**Ninl – Ninein-like protein, Mus musculus**

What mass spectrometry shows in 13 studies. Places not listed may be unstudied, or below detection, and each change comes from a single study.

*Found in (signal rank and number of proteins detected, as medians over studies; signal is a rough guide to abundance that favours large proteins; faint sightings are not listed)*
  cortical GFP-negative cells — #180 of 4700 (1 study)
  gonadal adipose tissue — #1700 of 6400 (1 study)
  subcutaneous white adipose tissue — #1700 of 6100 (1 study)
  testis — #3200 of 9500 (2 studies, 1500 to 4900)
  round spermatids — #3100 of 6100 (2 studies, 1800 to 4300)

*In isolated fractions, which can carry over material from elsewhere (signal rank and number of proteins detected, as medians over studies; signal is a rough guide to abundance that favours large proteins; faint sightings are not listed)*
  prefrontal cortex, synaptic membranes — #490 of 3100 (1 study)

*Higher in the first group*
  brown adipose tissue of adult mice | germline Ucp1 knockout vs wild type | 1.6x (n=8)
  mouse C3H10T1/2 cells | Acly shRNA knockdown vs control | 4.8x (n=3)
  primary hepatocytes isolated from liver of adult male C57BL/6NTac mice and 2D-cultured vs liver of adult male C57BL/6NTac mice | 24 h 2D culture of primary hepatocytes vs whole liver | quantified only in Cultured 24 h (n=8)

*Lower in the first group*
  sorted male germ cells from mouse testis | round spermatids vs late diplotene spermatocytes | 1.9x (n=3)

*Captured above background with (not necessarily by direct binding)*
  anti-KLF5 and control IgG immunoprecipitations from mouse E14 embryonic stem cells | KLF5 antibody pull-down vs IgG control | quantified only in ESC KLF5 (n=3)
  anti-KLF5 and control IgG immunoprecipitations from mouse trophoblast stem cells | KLF5 antibody pull-down vs IgG control | quantified only in TSC KLF5 (n=3)

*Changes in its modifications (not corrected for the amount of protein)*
  S146 and/or S155 phosphorylation (Q6ZQ12): quiescent primary lung fibroblasts from mice, grown to confluence in culture | 32 °C vs 37 °C, both in 350 mOsm/l medium | 1.7x higher (n=2)
  S896 phosphorylation (Q6ZQ12): Erk1-knockout, Erk2-null mouse embryonic stem cells expressing analogue-sensitive Erk2 Q103A and inducible cRAF-ErT2 | 1-NM-PP1 vs DMSO pretreatment, both with 4OHT induction | 2.1x lower (n=3)